**yesJ, Uncharacterized N-acetyltransferase YesJ in Bacillus subtilis**

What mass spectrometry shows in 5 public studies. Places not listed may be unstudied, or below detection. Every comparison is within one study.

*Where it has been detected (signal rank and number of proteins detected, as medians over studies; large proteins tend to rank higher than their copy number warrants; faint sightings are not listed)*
- pellicle biofilm [#1100 of 2500 (1 study)]
- spores and germinating cells [#940 of 1500 (1 study)]
- cultured cells [#1200 of 1700 (1 study)]

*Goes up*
- rsbRA and rsbS stop codons with other stressosome component deletions vs wild type, untreated [Bacillus subtilis PY79 cells with stop codons in rsbRA and rsbS and deletion of other stressosome components vs Bacillus subtilis PY79 wild-type cells]: 1.7x (n=3)
- transition phase vs late exponential phase, (p)ppGpp0 mutant [Bacillus subtilis 168 cells grown in LB]: 1.7x (n=4)